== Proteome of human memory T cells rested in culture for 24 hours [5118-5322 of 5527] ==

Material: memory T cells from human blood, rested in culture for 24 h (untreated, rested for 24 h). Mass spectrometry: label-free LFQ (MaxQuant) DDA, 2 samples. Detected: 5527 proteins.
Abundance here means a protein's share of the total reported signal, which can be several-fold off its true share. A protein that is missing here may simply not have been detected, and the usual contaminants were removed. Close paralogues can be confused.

rank	gene	protein	abundance (ppm)	detected_in
5118	RABAC1	Prenylated Rab acceptor protein 1	1.2	1/2
5119	SCARB2	Lysosome membrane protein 2	1.2	1/2
5120	COIL	Coilin	1.2	1/2
5121	KIF21A	Kinesin-like protein KIF21A	1.2	2/2
5122	EPC1	Enhancer of polycomb homolog 1	1.2	1/2
5123	NOP53	Ribosome biogenesis protein NOP53	1.2	1/2
5124	GPX3	Glutathione peroxidase 3	1.2	1/2
5125	STAP1	Signal-transducing adaptor protein 1	1.2	1/2
5126	SPOP	Speckle-type POZ protein	1.2	1/2
5127	POLL	DNA polymerase lambda	1.2	1/2
5128	LDAH	Lipid droplet-associated hydrolase	1.2	1/2
5129	TGFBI	Transforming growth factor-beta-induced protein ig-h3	1.2	1/2
5130	ACTR6	Actin-related protein 6	1.2	1/2
5131	NCOA3	Nuclear receptor coactivator 3	1.2	2/2
5132	FHOD1	FH1/FH2 domain-containing protein 1	1.2	1/2
5133	FBXO28	F-box only protein 28	1.2	2/2
5134	OSBPL7	Oxysterol-binding protein-related protein 7	1.2	2/2
5135	CD96	T-cell surface protein tactile	1.2	1/2
5136	ZNF845	Zinc finger protein 845	1.2	1/2
5137	PACS2	Phosphofurin acidic cluster sorting protein 2	1.2	2/2
5138	ALDH4A1	Delta-1-pyrroline-5-carboxylate dehydrogenase, mitochondrial	1.2	1/2
5139	TRMT5	tRNA (guanine(37)-N(1))-methyltransferase	1.2	2/2
5140	ANAPC10	Anaphase-promoting complex subunit 10	1.2	2/2
5141	SNRNP48	U11/U12 small nuclear ribonucleoprotein 48 kDa protein	1.2	2/2
5142	IGKV2-24/IGKV2D-24	Immunoglobulin kappa variable 2-24	1.2	1/2
5143	VMA22	Vacuolar ATPase assembly protein VMA22	1.2	2/2
5144	RALB	Ras-related protein Ral-B	1.2	1/2
5145	CEMIP2	Cell surface hyaluronidase CEMIP2	1.2	1/2
5146	DAPP1	Dual adapter for phosphotyrosine and 3-phosphotyrosine and 3-phosphoinositide	1.2	2/2
5147	HSPA13	Heat shock 70 kDa protein 13	1.2	2/2
5148	ZFYVE1	Zinc finger FYVE domain-containing protein 1	1.2	1/2
5149	GALNS	N-acetylgalactosamine-6-sulfatase	1.2	2/2
5150	CMC1	COX assembly mitochondrial protein homolog	1.2	1/2
5151	CDC123	Translation initiation factor eIF2 assembly protein	1.2	2/2
5152	MSL3/MSL3B	MSL complex subunit 3	1.2	1/2
5153	KBTBD4	Kelch repeat and BTB domain-containing protein 4	1.2	1/2
5154	FNTB	Protein farnesyltransferase subunit beta	1.2	1/2
5155	FTL	Ferritin light chain	1.2	1/2
5156	HPS6	BLOC-2 complex member HPS6	1.2	1/2
5157	GABPB2	GA-binding protein subunit beta-2	1.1	1/2
5158	LIN9	Protein lin-9 homolog	1.1	2/2
5159	LRRC41	Leucine-rich repeat-containing protein 41	1.1	2/2
5160	PARVB	Beta-parvin	1.1	1/2
5161	NCOA6	Nuclear receptor coactivator 6	1.1	1/2
5162	C1QC	Complement C1q subcomponent subunit C	1.1	1/2
5163	IGFALS	Insulin-like growth factor-binding protein complex acid labile subunit	1.1	1/2
5164	TMEM223	Transmembrane protein 223	1.1	2/2
5165	TLE4/TLE1	Transducin-like enhancer protein 4	1.1	1/2
5166	STK11IP	Serine/threonine-protein kinase 11-interacting protein	1.1	1/2
5167	CAND2	Cullin-associated NEDD8-dissociated protein 2	1.1	1/2
5168	DPYSL4	Dihydropyrimidinase-related protein 4	1.1	1/2
5169	KEAP1	Kelch-like ECH-associated protein 1	1.1	1/2
5170	HDAC5	Histone deacetylase 5	1.1	1/2
5171	POGK	Pogo transposable element with KRAB domain	1.1	1/2
5172	PNPLA8	Calcium-independent phospholipase A2-gamma	1.1	1/2
5173	HDAC10	Polyamine deacetylase HDAC10	1.1	2/2
5174	GPLD1	Phosphatidylinositol-glycan-specific phospholipase D	1.1	1/2
5175	CENPVL3/CENPVL1	Centromere protein V-like protein 3	1.1	2/2
5176	KDM2B	Lysine-specific demethylase 2B	1.1	2/2
5177	ETV6	Transcription factor ETV6	1.1	1/2
5178	ZNF526	Zinc finger protein 526	1.1	2/2
5179	BCL2L11	Bcl-2-like protein 11	1.1	1/2
5180	CDK2AP1/CDK2AP2	Cyclin-dependent kinase 2-associated protein 1	1.1	1/2
5181	HLA-DRA/HLA-DQA2	HLA class II histocompatibility antigen, DR alpha chain	1.1	2/2
5182	PSMB6	Proteasome subunit beta type-6	1.1	1/2
5183	ANKS1A	Ankyrin repeat and SAM domain-containing protein 1A	1.1	1/2
5184	NKIRAS2	NF-kappa-B inhibitor-interacting Ras-like protein 2	1.1	1/2
5185	TSC1	Hamartin	1.1	2/2
5186	TINF2		1.1	1/2
5187	TOR2A	Torsin-2A	1.1	1/2
5188	CCDC174	Coiled-coil domain-containing protein 174	1.1	1/2
5189	DHX57	Putative ATP-dependent RNA helicase DHX57	1.1	2/2
5190	HAX1	HCLS1-associated protein X-1	1.1	2/2
5191	TBPL1	TATA box-binding protein-like 1	1.1	1/2
5192	LRRC57	Leucine-rich repeat-containing protein 57	1.1	1/2
5193	PDCL	Phosducin-like protein	1.1	2/2
5194	PRKCI	Protein kinase C iota type	1.1	1/2
5195	FAM135B	Protein FAM135B	1.1	1/2
5196	MOSPD2	Motile sperm domain-containing protein 2	1.1	2/2
5197	BNIP2	BCL2/adenovirus E1B 19 kDa protein-interacting protein 2	1.1	1/2
5198	DGAT1	Diacylglycerol O-acyltransferase 1	1.1	1/2
5199	ANKRD28	Serine/threonine-protein phosphatase 6 regulatory ankyrin repeat subunit A	1.1	2/2
5200	SPTY2D1	Protein SPT2 homolog	1	1/2
5201	ZNF581	Zinc finger protein 581	1	2/2
5202	GRN	Progranulin	1	1/2
5203	COX11	Cytochrome c oxidase assembly protein COX11, mitochondrial	1	1/2
5204	TSC22D2	TSC22 domain family protein 2	1	2/2
5205	SCO2	Protein SCO2 homolog, mitochondrial	1	2/2
5206	GCSH	Glycine cleavage system H protein, mitochondrial	1	1/2
5207	PCGF5	Polycomb group RING finger protein 5	1	1/2
5208	HAUS2	HAUS augmin-like complex subunit 2	1	1/2
5209	AKAP1	A-kinase anchor protein 1, mitochondrial	1	2/2
5210	KMT2E	Inactive histone-lysine N-methyltransferase 2E	1	1/2
5211	ALDH7A1	Alpha-aminoadipic semialdehyde dehydrogenase	1	1/2
5212	STIM2	Stromal interaction molecule 2	1	2/2
5213	AP5M1	AP-5 complex subunit mu-1	1	2/2
5214	RETREG2	Reticulophagy regulator 2	1	1/2
5215	ZNF362	Zinc finger protein 362	1	1/2
5216	TDRD3	Tudor domain-containing protein 3	0.99	1/2
5217	OSBPL2	Oxysterol-binding protein-related protein 2	0.99	1/2
5218	ABCB10	ATP-binding cassette sub-family B member 10, mitochondrial	0.99	1/2
5219	LRRC8D	Volume-regulated anion channel subunit LRRC8D	0.99	1/2
5220	TUBGCP4	Gamma-tubulin complex component 4	0.98	1/2
5221	INO80E	INO80 complex subunit E	0.98	1/2
5222	KIFAP3	Kinesin-associated protein 3	0.98	1/2
5223	AASS	Alpha-aminoadipic semialdehyde synthase, mitochondrial	0.98	1/2
5224	FAM111A	Serine protease FAM111A	0.98	2/2
5225	RETREG3	Reticulophagy regulator 3	0.98	1/2
5226	ABCD2	ATP-binding cassette sub-family D member 2	0.97	1/2
5227	ATP6AP1	V-type proton ATPase subunit S1	0.97	1/2
5228	FOXK2	Forkhead box protein K2	0.96	1/2
5229	ZNF101	Zinc finger protein 101	0.96	1/2
5230	RNF169	E3 ubiquitin-protein ligase RNF169	0.96	1/2
5231	WDSUB1	WD repeat, SAM and U-box domain-containing protein 1	0.96	1/2
5232	NABP2	SOSS complex subunit B1	0.96	1/2
5233	IGF2	Insulin-like growth factor 2	0.96	1/2
5234	SGSH	N-sulphoglucosamine sulphohydrolase	0.95	1/2
5235	HSPA1L	Heat shock 70 kDa protein 1-like	0.95	1/2
5236	MED13	Mediator of RNA polymerase II transcription subunit 13	0.95	2/2
5237	ZNF865	Zinc finger protein 865	0.94	2/2
5238	GEMIN6	Gem-associated protein 6	0.94	2/2
5239	TFPT	TCF3 fusion partner	0.94	2/2
5240	CD99L2	CD99 antigen-like protein 2	0.94	1/2
5241	KHNYN	Protein KHNYN	0.93	1/2
5242	IDUA	Alpha-L-iduronidase	0.93	2/2
5243	SLBP	Histone RNA hairpin-binding protein	0.93	1/2
5244	PDCD2	Programmed cell death protein 2	0.93	1/2
5245	PIBF1	Progesterone-induced-blocking factor 1	0.92	1/2
5246	CDYL	Chromodomain Y-like protein	0.92	1/2
5247	SMYD3	Histone-lysine N-methyltransferase SMYD3	0.92	1/2
5248	GGA2	ADP-ribosylation factor-binding protein GGA2	0.91	1/2
5249	SLC39A7	Zinc transporter SLC39A7	0.91	2/2
5250	ERCC2	General transcription and DNA repair factor IIH helicase subunit XPD	0.91	1/2
5251	AVL9	Late secretory pathway protein AVL9 homolog	0.91	1/2
5252	SHARPIN	Sharpin	0.91	1/2
5253	TK2	Thymidine kinase 2, mitochondrial	0.9	1/2
5254	TBX21	T-box transcription factor TBX21	0.9	1/2
5255	CKB	Creatine kinase B-type	0.9	1/2
5256	PDIA5	Protein disulfide-isomerase A5	0.9	1/2
5257	METTL1	tRNA (guanine-N(7)-)-methyltransferase	0.9	1/2
5258	NCEH1	Neutral cholesterol ester hydrolase 1	0.9	1/2
5259	STARD10	START domain-containing protein 10	0.9	1/2
5260	C8G	Complement component C8 gamma chain	0.9	1/2
5261	BBX	HMG box transcription factor BBX	0.9	1/2
5262	BAD	Bcl2-associated agonist of cell death	0.89	1/2
5263	CFAP53	Cilia- and flagella-associated protein 53	0.89	1/2
5264	FASTKD2	FAST kinase domain-containing protein 2, mitochondrial	0.89	1/2
5265	R3HCC1L	Coiled-coil domain-containing protein R3HCC1L	0.89	2/2
5266	DUSP1	Dual specificity protein phosphatase 1	0.88	1/2
5267	STK25	Serine/threonine-protein kinase 25	0.88	1/2
5268	CACUL1	CDK2-associated and cullin domain-containing protein 1	0.88	2/2
5269	UAP1L1	UDP-N-acetylhexosamine pyrophosphorylase-like protein 1	0.88	1/2
5270	CCDC92	Coiled-coil domain-containing protein 92	0.88	2/2
5271	PPCDC	Phosphopantothenoylcysteine decarboxylase	0.87	1/2
5272	SLMAP	Sarcolemmal membrane-associated protein	0.87	1/2
5273	TCF12	Transcription factor 12	0.87	1/2
5274	FAM210B	Protein FAM210B, mitochondrial	0.87	2/2
5275	IFRD1	Interferon-related developmental regulator 1	0.87	2/2
5276	CEP41	Centrosomal protein of 41 kDa	0.86	2/2
5277	NELL2	Protein kinase C-binding protein NELL2	0.86	1/2
5278	MTR	Methionine synthase	0.86	1/2
5279	OCC1	Overexpressed in colon carcinoma 1 protein	0.85	1/2
5280	RMND1	Required for meiotic nuclear division protein 1 homolog	0.85	1/2
5281	TPRG1L	Tumor protein p63-regulated gene 1-like protein	0.85	1/2
5282	AK5	Adenylate kinase isoenzyme 5	0.85	1/2
5283	PDLIM7	PDZ and LIM domain protein 7	0.84	1/2
5284	PAXIP1	PAX-interacting protein 1	0.84	1/2
5285	ABCB8	Mitochondrial potassium channel ATP-binding subunit	0.84	1/2
5286	CASP9	Caspase-9	0.83	1/2
5287	KDM5A	Lysine-specific demethylase 5A	0.83	1/2
5288	ATXN1	Ataxin-1	0.83	1/2
5289	HBD	Hemoglobin subunit delta	0.82	1/2
5290	RNF14	E3 ubiquitin-protein ligase RNF14	0.82	1/2
5291	JAML	Junctional adhesion molecule-like	0.82	2/2
5292	HACL1	2-hydroxyacyl-CoA lyase 1	0.82	1/2
5293	RFK	Riboflavin kinase	0.82	1/2
5294	TYK2	Non-receptor tyrosine-protein kinase TYK2	0.81	1/2
5295	SART3		0.81	1/2
5296	PTPN12	Tyrosine-protein phosphatase non-receptor type 12	0.81	1/2
5297	FOSB	Protein FosB	0.81	1/2
5298	YIPF4	Protein YIPF4	0.8	1/2
5299	PIK3CG	Phosphatidylinositol 4,5-bisphosphate 3-kinase catalytic subunit gamma isoform	0.8	1/2
5300	PARP2	Poly [ADP-ribose] polymerase 2	0.8	1/2
5301	HMGXB4	HMG domain-containing protein 4	0.79	1/2
5302	SLC25A42	Mitochondrial coenzyme A transporter SLC25A42	0.79	1/2
5303	NDC1	Nucleoporin NDC1	0.79	1/2
5304	NEDD9	Enhancer of filamentation 1	0.79	1/2
5305	TUT4	Terminal uridylyltransferase 4	0.79	1/2
5306	MFN1	Mitofusin-1	0.79	2/2
5307	TGOLN2	Trans-Golgi network integral membrane protein 2	0.79	2/2
5308	MON1A	Vacuolar fusion protein MON1 homolog A	0.79	2/2
5309	STRADA	STE20-related kinase adapter protein alpha	0.79	1/2
5310	CARS		0.78	1/2
5311	MLX	Max-like protein X	0.78	2/2
5312	MAML2	Mastermind-like protein 2	0.78	1/2
5313	SVIP	Small VCP/p97-interacting protein	0.78	1/2
5314	FAM117A	Protein FAM117A	0.78	1/2
5315	TOMM40L	Mitochondrial import receptor subunit TOM40B	0.77	1/2
5316	SERPINA7	Thyroxine-binding globulin	0.77	1/2
5317	B4GALT1	Beta-1,4-galactosyltransferase 1	0.77	2/2
5318	LTV1	Protein LTV1 homolog	0.77	1/2
5319	GCSAM	Germinal center-associated signaling and motility protein	0.76	1/2
5320	IGLV3-25/IGLV3-27	Immunoglobulin lambda variable 3-25	0.76	1/2
5321	TFDP1	Transcription factor Dp-1	0.76	1/2
5322	VCF1	Protein VCF1	0.76	2/2